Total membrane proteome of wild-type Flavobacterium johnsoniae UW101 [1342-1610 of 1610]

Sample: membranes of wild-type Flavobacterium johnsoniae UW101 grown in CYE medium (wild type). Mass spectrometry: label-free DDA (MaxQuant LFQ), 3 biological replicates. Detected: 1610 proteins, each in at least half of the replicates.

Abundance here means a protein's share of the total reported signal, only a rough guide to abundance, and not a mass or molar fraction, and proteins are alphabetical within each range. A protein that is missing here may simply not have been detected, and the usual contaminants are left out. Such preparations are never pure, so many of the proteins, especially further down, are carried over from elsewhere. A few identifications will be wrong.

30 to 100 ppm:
gene name	name
cmk	Cytidylate kinase
darB	3-oxoacyl-[acyl-carrier-protein] synthase III protein DarB
Fjoh_0229	histidine kinase
Fjoh_0233	GTP cyclohydrolase 1 type 2 homolog
Fjoh_0363	CoA-binding domain-containing protein
Fjoh_0415	Alpha-2-macroglobulin domain protein
Fjoh_0459	Biopolymer transport protein ExbD/TolR
Fjoh_0544	Two component transcriptional regulator, winged helix family
Fjoh_0560	Histidine kinase
Fjoh_0576	Carboxypeptidase-like regulatory domain-containing protein
Fjoh_0587	Uncharacterized protein
Fjoh_0591	Major facilitator superfamily MFS_1
Fjoh_0619	Uncharacterized protein
Fjoh_0711	Hypothetical lipoprotein
Fjoh_0731	Tryptophan 2 3-dioxygenase (Vermilion)-like protein
Fjoh_0739	DinB-like domain-containing protein
Fjoh_0753	Uncharacterized protein
Fjoh_0802	Transcription factor jumonji, jmjC domain protein
Fjoh_0838	DUF805 domain-containing protein
Fjoh_0865	Uncharacterized protein
Fjoh_0987	Thioesterase superfamily protein
Fjoh_0999	AAA ATPase
Fjoh_1016	Putative auto-transporter adhesin head GIN domain-containing protein
Fjoh_1068	CBS domain containing protein
Fjoh_1091	Cell filamentation protein Fic
Fjoh_1185	Iron-sulfur cluster assembly accessory protein
Fjoh_1213	SusC-like TonB-dependent receptor
Fjoh_1302	Hypothetical lipoprotein
Fjoh_1313	prolyl oligopeptidase
Fjoh_1339	Hypothetical lipoprotein
Fjoh_1364	Saccharopine dehydrogenase (NADP(+), L-lysine-forming)
Fjoh_1414	Hemolysin, contains CBS domains
Fjoh_1511	Methylenetetrahydrofolate reductase
Fjoh_1547	Uncharacterized protein
Fjoh_1581	Globin
Fjoh_1592	histidine kinase
Fjoh_1643	Cytochrome P450
Fjoh_1666	Hypothetical lipoprotein
Fjoh_1691	Isoprenyl transferase
Fjoh_1692	DUF6089 domain-containing protein
Fjoh_1694	CBS domain containing protein
Fjoh_1714	DUF2797 domain-containing protein
Fjoh_1739	isocitrate lyase
Fjoh_1740	Cyclic nucleotide-binding protein
Fjoh_1778	Lipid/polyisoprenoid-binding YceI-like domain-containing protein
Fjoh_1852	Arginase
Fjoh_1921	Hypothetical lipoprotein
Fjoh_1983	Luciferase family protein
Fjoh_2030	Two component transcriptional regulator, LytTR family
Fjoh_2152	Hypothetical lipoprotein
Fjoh_2160	Glutamate synthase (NADH) small subunit
Fjoh_2231	DUF4129 domain-containing protein
Fjoh_2250	GreA/GreB family elongation factor
Fjoh_2314	Outer membrane protein beta-barrel domain-containing protein
Fjoh_2390	2-nitropropane dioxygenase, NPD
Fjoh_2542	Coproporphyrinogen-III oxidase
Fjoh_2573	Threonine synthase
Fjoh_2576	Histidine ammonia-lyase
Fjoh_2626	Peptidase family S33-like protein
Fjoh_2761	Uncharacterized protein
Fjoh_2834	ABC-type nitrate/sulfonate/bicarbonate transport systems periplasmic components-like protein
Fjoh_2861	Acetolactate synthase small subunit
Fjoh_2862	Acetolactate synthase
Fjoh_2894	SusC-like TonB-dependent receptor
Fjoh_2906	Response regulator receiver protein
Fjoh_2920	Candidate beta-D/alpha-L-glycosyltransferase Glycosyltransferase family 2
Fjoh_2934	SMI1/KNR4 family protein
Fjoh_2962	SSS sodium solute transporter superfamily
Fjoh_3008	AAA domain-containing protein
Fjoh_3011	Phosphoadenosine phosphosulfate reductase
Fjoh_3074	Heavy metal translocating P-type ATPase
Fjoh_3293	Alcohol dehydrogenase GroES domain protein
Fjoh_3307	Glucose sorbosone dehydrogenase
Fjoh_3400	Two-component transcriptional regulator, winged helix family
Fjoh_3409	tRNA--hydroxylase
Fjoh_3573	DUF4393 domain-containing protein
Fjoh_3587	PD-(D/E)XK nuclease superfamily protein
Fjoh_3640	Uncharacterized protein
Fjoh_3661	Uncharacterized protein
Fjoh_3742	Short-chain dehydrogenase/reductase SDR
Fjoh_3773	DNA 3-5 helicase
Fjoh_3909	Hydrogenase maturation protease
Fjoh_3910	Carbamoyltransferase
Fjoh_4002	Signal transduction histidine kinase, LytS
Fjoh_4008	non-specific serine/threonine protein kinase
Fjoh_4073	DUF4272 domain-containing protein
Fjoh_4082	Hypothetical lipoprotein
Fjoh_4178	Periplasmic ligand-binding sensor protein
Fjoh_4217	Transcriptional regulator, GntR family
Fjoh_4292	histidine kinase
Fjoh_4320	Transcriptional regulator, MarR family
Fjoh_4371	Uncharacterized protein
Fjoh_4468	DUF3570 domain-containing protein
Fjoh_4477	Uncharacterized protein
Fjoh_4478	Lipoprotein
Fjoh_4485	Outer membrane efflux protein
Fjoh_4500	SusC-like TonB-dependent receptor
Fjoh_4627	Oxygen sensor histidine kinase NreB
Fjoh_4683	TPM domain-containing protein
Fjoh_4713	Aldehyde dehydrogenase
Fjoh_4716	Metalloprotease
Fjoh_4745	3-phosphate/5-hydroxy nucleic acid ligase
Fjoh_4783	Abortive infection protein
Fjoh_4820	DUF5009 domain-containing protein
Fjoh_4840	Candidate beta-glycosyltransferase Glycosyltransferase family 2
Fjoh_4869	Aldehyde dehydrogenase
Fjoh_4887	Nitroreductase
Fjoh_4998	O-methyltransferase-like protein
Fjoh_5039	MiaB-like tRNA modifying enzyme
Fjoh_5040	Uncharacterized protein
fpaP	Proline iminopeptidase
gldC	GldC
hisB	Histidine biosynthesis bifunctional protein HisB
lpxD	UDP-3-O-acylglucosamine N-acyltransferase
menD	2-succinyl-5-enolpyruvyl-6-hydroxy-3-cyclohexene-1-carboxylate synthase
mnmE	tRNA modification GTPase MnmE
murD	UDP-N-acetylmuramoylalanine--D-glutamate ligase
murF	UDP-N-acetylmuramoyl-tripeptide--D-alanyl-D-alanine ligase
pgl	6-phosphogluconolactonase
prfC	Peptide chain release factor 3
rnc	Ribonuclease 3
tdk	Thymidine kinase
truB	tRNA pseudouridine synthase B

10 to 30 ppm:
gene name	name
argH	Argininosuccinate lyase
aroA	3-phosphoshikimate 1-carboxyvinyltransferase
ctaB	Protoheme IX farnesyltransferase
Fjoh_0014	methylmalonyl-CoA mutase
Fjoh_0033	Response regulator receiver protein
Fjoh_0137	ATP-dependent DNA helicase RecQ
Fjoh_0150	TonB-dependent receptor, plug
Fjoh_0151	Hypothetical lipoprotein
Fjoh_0159	Hypothetical lipoprotein
Fjoh_0267	thioredoxin-dependent peroxiredoxin
Fjoh_0270	peptide-methionine (R)-S-oxide reductase
Fjoh_0301	SGNH/GDSL hydrolase family protein
Fjoh_0359	NAD-dependent epimerase/dehydratase
Fjoh_0412	HAD-superfamily hydrolase, subfamily IA, variant 1
Fjoh_0458	Outer membrane transport energization protein TonB
Fjoh_0527	Hypothetical lipoprotein
Fjoh_0545	TonB-dependent receptor
Fjoh_0660	Tetratricopeptide repeat protein
Fjoh_0699	DNA 3-5 helicase
Fjoh_0746	ADP-ribosylation/Crystallin J1
Fjoh_0793	Histidine kinase
Fjoh_0805	Conserved repeat domain protein
Fjoh_0859	NfeD-like C-terminal domain-containing protein
Fjoh_0944	hydroxymethylbilane synthase
Fjoh_0985	DNA-directed DNA polymerase
Fjoh_1008	Uncharacterized protein
Fjoh_1014	7,8-dihydroneopterin aldolase
Fjoh_1015	Lysine exporter protein (LYSE/YGGA)
Fjoh_1085	Possible lipoprotein carrier protein LolA
Fjoh_1106	3-oxoacyl-[acyl-carrier-protein] synthase I
Fjoh_1117	NUDIX hydrolase
Fjoh_1154	CD-NTase associated protein 4-like DNA endonuclease domain-containing protein
Fjoh_1176	Fe-S metabolism associated SufE
Fjoh_1189	Regulator of chromosome condensation, RCC1
Fjoh_1211	Hypothetical lipoprotein
Fjoh_1214	Anti-FecI sigma factor, FecR
Fjoh_1218	Peptidase U61, LD-carboxypeptidase A
Fjoh_1275	ECF subfamily RNA polymerase sigma-24 subunit
Fjoh_1333	histidine kinase
Fjoh_1351	Hypothetical lipoprotein
Fjoh_1447	GAF domain-containing protein-like protein
Fjoh_1503	sulfate adenylyltransferase
Fjoh_1538	Single-stranded DNA-binding protein
Fjoh_1697	Hypothetical lipoprotein
Fjoh_1729	EamA domain-containing protein
Fjoh_1738	Malate synthase
Fjoh_1758	ApaG domain protein
Fjoh_1863	8-amino-7-oxononanoate synthase
Fjoh_1899	Translocation/assembly module TamB
Fjoh_1994	Short-chain dehydrogenase/reductase SDR
Fjoh_2121	Major facilitator superfamily MFS_1
Fjoh_2204	YdhG-like domain-containing protein
Fjoh_2271	Aminotransferase
Fjoh_2320	Ferritin, Dps family protein
Fjoh_2329	Cytochrome oxidase complex assembly protein 1
Fjoh_2370	Phosphoesterase, RecJ domain protein
Fjoh_2392	DUF4268 domain-containing protein
Fjoh_2395	Beta-carotene 15,15-monooxygenase
Fjoh_2414	Hemerythrin HHE cation binding domain protein
Fjoh_2447	Phospholipase/Carboxylesterase
Fjoh_2453	TIGR02757 family protein
Fjoh_2463	Acyl-CoA reductase
Fjoh_2481	Hypothetical lipoprotein
Fjoh_2483	Transcriptional regulator, HxlR family
Fjoh_2535	Transcriptional regulator, Crp/Fnr family
Fjoh_2568	GCN5-related N-acetyltransferase
Fjoh_2640	AAA ATPase, central domain protein
Fjoh_2727	Cof-like hydrolase
Fjoh_2752	ECF subfamily RNA polymerase sigma-24 subunit
Fjoh_2829	Transcriptional regulator, ArsR family
Fjoh_2880	Two component transcriptional regulator, winged helix family
Fjoh_2893	RagB/SusD domain protein
Fjoh_2907	tRNA threonylcarbamoyladenosine biosynthesis protein TsaE
Fjoh_2919	Type I restriction enzyme R protein N-terminal domain-containing protein
Fjoh_2922	Translation factor SUA5
Fjoh_3030	Uncharacterized protein
Fjoh_3071	Hypothetical lipoprotein
Fjoh_3072	Hypothetical lipoprotein, efflux transporter, RND family, MFP subunit
Fjoh_3092	TonB-dependent receptor, plug
Fjoh_3096	Transcriptional regulator, AraC family
Fjoh_3194	T9SS C-terminal target domain-containing protein
Fjoh_3196	Luciferase family protein
Fjoh_3210	Peptidase M56, BlaR1
Fjoh_3211	Transcriptional repressor, CopY family
Fjoh_3262	Phage tail protein
Fjoh_3272	Hypothetical lipoprotein
Fjoh_3334	Uncharacterized protein
Fjoh_3355	histidine kinase
Fjoh_3392	Candidate beta-glucosidase Glycoside hydrolase family 3
Fjoh_3479	Histidyl-tRNA synthetase
Fjoh_3489	HEAT domain containing protein
Fjoh_3532	Restriction endonuclease type IV Mrr domain-containing protein
Fjoh_3658	PIN domain-containing protein
Fjoh_3668	Transcriptional regulator
Fjoh_3918	Two component transcriptional regulator, winged helix family
Fjoh_3937	Heme oxygenase
Fjoh_3951	Type IX secretion system membrane protein PorP/SprF
Fjoh_3960	Secretion protein HlyD family protein
Fjoh_3999	Short-chain dehydrogenase/reductase SDR
Fjoh_4001	Two component transcriptional regulator, LytTR family
Fjoh_4028	Transcriptional regulator, LysR family
Fjoh_4150	DUF1963 domain-containing protein
Fjoh_4190	Short-chain dehydrogenase/reductase SDR
Fjoh_4193	histidine kinase
Fjoh_4201	Molybdopterin dehydrogenase, FAD-binding
Fjoh_4208	Transcriptional regulator, XRE family
Fjoh_4257	Transcriptional regulator, LacI family
Fjoh_4339	Uncharacterized protein
Fjoh_4341	Uncharacterized protein
Fjoh_4394	Restriction modification system DNA specificity domain protein
Fjoh_4404	TIGR00341 family protein
Fjoh_4470	Cytochrome B561
Fjoh_4482	Heavy metal efflux pump, CzcA family
Fjoh_4499	RagB/SusD domain protein
Fjoh_4578	Outer membrane protein beta-barrel domain-containing protein
Fjoh_4709	L-serine dehydratase
Fjoh_4717	Candidate deacetylase Carbohydrate esterase family 14
Fjoh_4779	Hypothetical lipoprotein
Fjoh_4901	Transcriptional regulator, TetR family
Fjoh_4931	RNA ligase
Fjoh_4950	RagB/SusD domain protein
Fjoh_4970	Two component transcriptional regulator, winged helix family
greA	Transcription elongation factor GreA
hisA	1-(5-phosphoribosyl)-5-[(5-phosphoribosylamino)methylideneamino] imidazole-4-carboxamide isomerase
hisG	ATP phosphoribosyltransferase
ilvA	L-threonine dehydratase
kynU	Kynureninase
leuB	3-isopropylmalate dehydrogenase
mnmA	tRNA-specific 2-thiouridylase MnmA
murC	UDP-N-acetylmuramate--L-alanine ligase
nadD	Probable nicotinate-nucleotide adenylyltransferase
recF	DNA replication and repair protein RecF
recG	ATP-dependent DNA helicase RecG
tilS	tRNA(Ile)-lysidine synthase
uppP	Undecaprenyl-diphosphatase
ydiU	Protein nucleotidyltransferase YdiU

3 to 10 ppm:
symbol	description
Fjoh_0703	Transcriptional regulator, TraR/DksA family
Fjoh_0972	Carboxyl-terminal processing peptidase-3
Fjoh_1917	D-isomer specific 2-hydroxyacid dehydrogenase, NAD-binding
Fjoh_3451	DNA polymerase III, epsilon subunit
Fjoh_3497	Dihydropteroate synthase
Fjoh_3924	Response regulator receiver protein
Fjoh_4165	PrgI family protein
Fjoh_4322	G:T/U mismatch-specific DNA glycosylase-like protein
menA	1,4-dihydroxy-2-naphthoate octaprenyltransferase
pth	Peptidyl-tRNA hydrolase